## Mus musculus Dolichol-phosphate mannosyltransferase subunit 3 (Dpm3) [Q9D1Q4]

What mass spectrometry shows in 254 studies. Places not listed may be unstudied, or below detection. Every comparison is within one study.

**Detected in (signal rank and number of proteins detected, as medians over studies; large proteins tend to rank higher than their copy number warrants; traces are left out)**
splenic red pulp macrophages [no. 700 of 6400 (1 study)]
pancreas [no. 940 of 7400 (2 studies, 750 to 1100)]
peritoneal macrophages [no. 930 of 6800 (1 study)]
Hepa 1-6 cells [no. 790 of 4500 (1 study)]
hematopoietic progenitor cells [no. 1000 of 6600 (1 study)]
prostate [no. 800 of 3100 (2 studies, 780 to 810)]
Paneth cells (Mus musculus with Salmonella enterica) [no. 980 of 4600 (1 study)]
gonadal white adipocytes [no. 1300 of 7600 (1 study)]
Paneth cells [no. 1100 of 4600 (1 study)]
Hoxb8 progenitor cells [no. 1200 of 4800 (1 study)]
Hoxb8-derived neutrophils [no. 1200 of 3900 (1 study)]
intestinal epithelial cells [no. 1800 of 7300 (1 study)]
cardiac outflow tract [no. 1700 of 6200 (1 study)]
cardiomyocytes [no. 1700 of 5500 (1 study)]
hepatoma cells [no. 2200 of 8600 (1 study)]
pancreatic islets [no. 2100 of 7200 (4 studies, 740 to 5300)]
oocytes and preimplantation embryos [no. 1300 of 2600 (1 study)]
cortical neurons [no. 2000 of 5800 (4 studies, 1100 to 2900)]
skin [no. 1900 of 5500 (2 studies, 840 to 3100)]
3T3-L1 adipocytes [no. 1200 of 2200 (1 study)]
colon [no. 2600 of 8800 (3 studies, 850 to 3800)]
small cell lung cancer cells [no. 2100 of 5700 (1 study)]
primary neurons [no. 2700 of 9200 (1 study)]
proximal colon [no. 2200 of 5900 (1 study)]
pancreatic cancer cells [no. 2400 of 7100 (1 study)]
subcutaneous adipose tissue [no. 2800 of 8700 (1 study)]
retina [no. 2100 of 5100 (4 studies, 2000 to 3400)]
mini-oocytes [no. 2300 of 6000 (1 study)]
ileum [no. 2300 of 6100 (1 study)]
epididymal white adipose tissue [no. 2500 of 6700 (2 studies, 2000 to 3000)]
astrocytes [no. 2400 of 6200 (1 study)]
jejunum [no. 2500 of 6700 (2 studies, 2400 to 2500)]
visceral adipose tissue [no. 2800 of 8700 (1 study)]
small intestine [no. 2500 of 6900 (1 study)]
subcutaneous white adipose tissue [no. 2600 of 6900 (2 studies, 2400 to 2700)]
embryonic cerebral cortex [no. 2400 of 6200 (2 studies, 2200 to 2600)]
brain endothelial cells [no. 2000 of 4300 (3 studies, 1900 to 2500)]
calvarial osteoblasts [no. 2200 of 4800 (1 study)]
stomach [no. 2800 of 8000 (2 studies, 2700 to 2900)]
sperm [no. 2000 of 4200 (3 studies, 1100 to 2500)]
MIN6 cells [no. 2900 of 8300 (1 study)]
peritoneal exudate cells [no. 2200 of 4700 (1 study)]
sciatic nerve [no. 2700 of 7000 (3 studies, 2600 to 3000)]
hepatocytes [no. 2300 of 4900 (4 studies, 960 to 5100)]
glomerulus [no. 2700 of 7200 (2 studies, 1500 to 4000)]
aorta [no. 2100 of 4200 (2 studies, 1800 to 2400)]
distal colon [no. 2500 of 6000 (1 study)]
lens fiber cells [no. 1600 of 2400 (1 study)]
immortalized bone marrow-derived macrophages [no. 2600 of 6300 (1 study)]
pancreatic epithelial cells [no. 2400 of 5400 (1 study)]
small intestine epithelium [no. 2200 of 4200 (2 studies, 2000 to 2400)]
BV-2 cells [no. 2800 of 7100 (2 studies, 1900 to 3700)]
cerebellum [no. 2700 of 6500 (4 studies, 2500 to 3200)]
peritoneal mast cells [no. 2300 of 4700 (1 study)]
CLU177 cells [no. 2200 of 4100 (1 study)]
MEF cells [no. 2400 of 5100 (1 study)]
ovary [no. 2800 of 6900 (2 studies, 2700 to 3000)]
cerebral cortex [no. 2900 of 7100 (2 studies)]
C2C12 myotubes [no. 2500 of 5400 (2 studies, 2400 to 2700)]
lung [no. 3000 of 7300 (6 studies, 2200 to 3600)]
kidney tubules [no. 2800 of 6100 (2 studies, 2200 to 3400)]
kidney glomerulus [no. 3300 of 8800 (1 study)]
intestinal organoids [no. 2600 of 5300 (2 studies, 2400 to 2800)]
thymus [no. 3200 of 7900 (2 studies, 3100 to 3400)]
γδT17 cells [no. 2800 of 6100 (1 study)]
intestine [no. 3200 of 7800 (2 studies, 3000 to 3400)]
liver [no. 2800 of 5700 (40 studies, middle half 2300 to 3400)]
naive CD4+ T cells [no. 2100 of 3100 (1 study)]
leukemia stem cells [no. 2900 of 6100 (2 studies, 1700 to 4100)]
testis [no. 3300 of 7800 (2 studies, 3000 to 3700)]
microglia [no. 3000 of 6100 (8 studies, middle half 2200 to 3200)]
embryonic stem cells [no. 2900 of 5900 (10 studies, middle half 2400 to 4000)]
bone marrow-derived macrophages [no. 2800 of 5600 (4 studies, 2200 to 3700)]
marginal zone B cells [no. 2700 of 4900 (1 study)]
circle of Willis [no. 2400 of 4000 (1 study)]
splenic marginal zone B cells [no. 2700 of 4900 (1 study)]
mast cells [no. 3100 of 6600 (1 study)]
CD8+ T cells [no. 3200 of 6800 (4 studies, 2200 to 4500)]
CD4+ T cells [no. 3200 of 6600 (6 studies, 2600 to 4600)]
spleen [no. 3600 of 8200 (6 studies, 2300 to 4300)]
embryonic fibroblasts [no. 3100 of 6400 (11 studies, middle half 1900 to 3600)]
dorsal root ganglion [no. 3500 of 7900 (3 studies, 3300 to 4300)]
back skin [no. 2400 of 3600 (1 study)]
lung tumor [no. 3000 of 5500 (1 study)]
alveolar macrophages [no. 2600 of 4000 (1 study)]
blastocyst [no. 2700 of 4300 (2 studies, 2500 to 2800)]
brown adipose tissue [no. 3000 of 5300 (4 studies, 2200 to 3200)]
primary myoblasts [no. 2700 of 4100 (1 study)]
immortalized macrophages [no. 3000 of 4900 (1 study)]
gastric epithelial cells [no. 2800 of 4400 (1 study)]
B cells [no. 2900 of 4700 (2 studies, 2200 to 3600)]
heart [no. 3100 of 5500 (5 studies, 2200 to 3900)]
T cells [no. 3700 of 7400 (1 study)]
left ventricle [no. 3000 of 5000 (2 studies, 2600 to 3500)]
preosteoclasts [no. 3200 of 5600 (1 study)]
spinal cord macrophages [no. 4000 of 8400 (1 study)]
kidney [no. 3500 of 6300 (10 studies, middle half 3200 to 3500)]
RAW264.7 cells [no. 3200 of 5300 (3 studies, 2100 to 3200)]
full-grown oocytes [no. 2900 of 4200 (1 study)]
glomeruli [no. 4400 of 9700 (1 study)]
NIH-3T3 cells [no. 3200 of 5400 (2 studies, 2600 to 3900)]
bone marrow pro/pre-B cells [no. 2900 of 4200 (1 study)]
gastruloids [no. 3400 of 5500 (1 study)]
lung adenocarcinoma cells [no. 3400 of 5500 (1 study)]
cultured microglia [no. 3900 of 7000 (1 study)]
embryo [no. 3400 of 5400 (2 studies, 3100 to 3700)]
primary hepatocytes [no. 3200 of 4900 (2 studies, 3100 to 3400)]
J774A.1 cells [no. 3600 of 5900 (1 study)]
hypothalamus [no. 3900 of 7100 (3 studies, 3600 to 4600)]
paw skin [no. 3900 of 6900 (2 studies, 3700 to 4200)]
brain [no. 3600 of 5600 (7 studies, 2600 to 4300)]
Th2 cells [no. 4100 of 7200 (1 study)]
fibroblasts [no. 3800 of 6400 (2 studies, 3000 to 4700)]
pericytes [no. 3400 of 5000 (1 study)]
hippocampus [no. 3800 of 6000 (7 studies, 2200 to 4400)]
MutuDC cells [no. 4000 of 6400 (1 study)]
Ba/F3 cells [no. 3800 of 5700 (1 study)]
IMG microglial cells [no. 4600 of 8300 (1 study)]
colon epithelium (Mus musculus with Citrobacter rodentium) [no. 4100 of 6300 (1 study)]
C2C12 cells [no. 4100 of 6100 (2 studies, 3200 to 5000)]
forearm bone [no. 4200 of 6400 (1 study)]
anterior presomitic mesoderm [no. 4700 of 7800 (1 study)]
femur [no. 4200 of 6200 (1 study)]
somites [no. 4800 of 7800 (1 study)]
cytotoxic T cells [no. 4400 of 6600 (3 studies, 3600 to 4700)]
posterior presomitic mesoderm [no. 5000 of 7800 (1 study)]
thalamus [no. 5300 of 8800 (1 study)]

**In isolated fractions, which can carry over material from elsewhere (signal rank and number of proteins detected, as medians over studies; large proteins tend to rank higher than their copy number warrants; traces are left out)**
brain microvessels, microvascular fragments [no. 1100 of 9100 (1 study)]
brain, extracellular vesicles [no. 880 of 3700 (1 study)]
bone marrow, membranes [no. 1500 of 8500 (1 study)]
cortical neuron neurites, neurites [no. 1100 of 4500 (1 study)]
cortical neuron soma, soma [no. 1300 of 5800 (1 study)]
small intestinal epithelial cells, membranes [no. 1900 of 6400 (1 study)]

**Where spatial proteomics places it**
endoplasmic reticulum [liver]

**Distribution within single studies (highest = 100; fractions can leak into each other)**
BV-2 cells 100, microglia 44, cultured microglia 21
fractions of neural stem cells: whole 100, nucleus 91, cytosol 20
fractions of 4T1 cells: 2800 g pellet 100, blebbisomes 73, motile vesicles 73, large extracellular vesicles 28, down to small extracellular vesicles 4

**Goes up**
activated vs naive, in primary B cells from mouse lymph nodes: 2.2x (n=3)
lysolecithin lesion at 7 dpi vs no injection, in corpus callosum of mice: quantified only in 7 dpi (n=4)
CYLD-deficient vs wild-type, day 3 of reprogramming, in mouse embryonic fibroblasts and early iPSC colonies during reprogramming with Yamanaka factors: 2.2x (n=3)
CYLD-deficient vs wild-type, day 4 of reprogramming, in mouse embryonic fibroblasts and early iPSC colonies during reprogramming with Yamanaka factors: 2.1x (n=3)
day 3 vs day 0 of reprogramming, wild-type, in mouse embryonic fibroblasts and early iPSC colonies during reprogramming with Yamanaka factors: 2.9x (n=3)
CDAHFD vs regular chow, in liver of mice: 1.6x (n=6)
4F mini-oocytes (day 21) vs in vivo fully grown oocytes, in oocyte-like cells (mini-oocytes) induced in culture from mouse embryonic stem cells vs fully grown oocytes collected from ovaries of mice: 2.6x (n=3)
8F mini-oocytes (day 21) vs in vivo fully grown oocytes, in oocyte-like cells (mini-oocytes) induced in culture from mouse embryonic stem cells vs fully grown oocytes collected from ovaries of mice: 2.7x (n=3)
24 h 2D culture of primary hepatocytes vs whole liver, in primary hepatocytes isolated from liver of adult male C57BL/6NTac mice and 2D-cultured vs liver of adult male C57BL/6NTac mice: 2.1x (n=8)

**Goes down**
LPS + IL-4 stimulation vs naive, in primary B cells from mouse lymph nodes, activated in culture: 6.7x (n=3)
LPS and IL-4 (24 h) vs naive, in CD19+ B cells sorted from lymph nodes of adult C57BL/6 mice: 2.7x (n=3)
high-fat diet vs normal chow diet, in interscapular brown adipose tissue of mice: 1.5x (n=4)
CD3/CD28 stimulation for 48 h vs not stimulated, Foxk1 knockout, in CD8+ T cells from wild-type mice: 2.3x (n=4)
Clpp knockout vs control, both with non-targeting siRNA, in immortalized mouse embryonic fibroblasts: quantified only in control (n=3)
epiblast-like stem cells (72 h) vs 2iL ground state, in mouse E14Tg2a embryonic stem cells: 2.1x (n=3)
2iL to serum/LIF for 1 day vs 2iL, in mouse E14Tg2a embryonic stem cells: 1.5x (n=3)
2iL to serum/LIF for 7 days vs 2iL, in mouse E14Tg2a embryonic stem cells: 1.8x (n=3)
LPS (24 h) vs untreated, in immortalized mouse macrophages (wild type): 1.5x (n=3)
LPS (6 h) vs untreated, in MARCKS knockout cells, in immortalized mouse macrophages with CRISPR MARCKS knockout: 1.6x (n=3)
LPS (24 h) vs untreated, in MARCKS knockout cells, in immortalized mouse macrophages with CRISPR MARCKS knockout: 1.9x (n=3)
ethanol vs untreated, in Bbs4 knockout cells, in mouse kidney medullary (KM) cells: quantified only in Bbs4 KO untreated (n=3)
postnatal day 5 vs day 2, in oocytes isolated from mouse ovaries: 1.7x (n=6)
cerulein-induced acute pancreatitis vs sham, in pancreas of mice: 1.5x (n=6)

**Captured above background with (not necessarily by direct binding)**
10 µM sterculic acid vs vehicle, no LPS, in streptavidin pull-downs of biotin-tetrazine clicked proteins from mouse DC2.4 dendritic cells: 2x (n=3)
photocatalyst CAT-S labeling vs no-catalyst control, in streptavidin pull-downs of mitochondrial proximity-labeled proteins from dissociated kidney cells of healthy C57BL/6 mice: 3.5x (n=3)

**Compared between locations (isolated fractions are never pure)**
MoVes vs small EVs, in extracellular vesicles from mouse 4T1 breast cancer cells: 20x higher (n=3)
MoVes vs large EVs, in extracellular vesicles from mouse 4T1 breast cancer cells: 1.9x higher (n=3)
brain capillary fraction vs whole brain lysate, in Mus musculus: 2.2x higher (n=4)
nucleus vs cytosol, in mouse neural stem cells: 3.9x higher (n=4)